proS (proline--tRNA ligase) in Haloferax volcanii [HVO_0870]

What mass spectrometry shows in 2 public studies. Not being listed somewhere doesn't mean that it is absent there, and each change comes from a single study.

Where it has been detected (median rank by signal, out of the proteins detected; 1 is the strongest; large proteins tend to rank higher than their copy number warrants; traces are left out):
cultured cells [rank 180 of 2200 (1 study)]

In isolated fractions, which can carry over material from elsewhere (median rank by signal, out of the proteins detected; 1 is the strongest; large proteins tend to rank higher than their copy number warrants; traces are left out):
cultured cells, soluble fraction [rank 280 of 2200 (1 study)]
cultured cells, membranes [rank 450 of 2200 (1 study)]